== IMC-associated protein 1 (TGGT1_283510), Toxoplasma gondii ==

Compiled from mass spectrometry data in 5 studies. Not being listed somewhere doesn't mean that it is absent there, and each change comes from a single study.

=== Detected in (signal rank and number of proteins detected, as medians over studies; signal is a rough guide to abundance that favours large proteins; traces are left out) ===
• tachyzoites [no. 740 of 4400 (3 studies, 620 to 940)]
• cultured cells [no. 750 of 2600 (1 study)]

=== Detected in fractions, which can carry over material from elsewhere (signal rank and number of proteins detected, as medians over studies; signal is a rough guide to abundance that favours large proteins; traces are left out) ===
• tachyzoites, cytoskeleton [no. 190 of 980 (1 study)]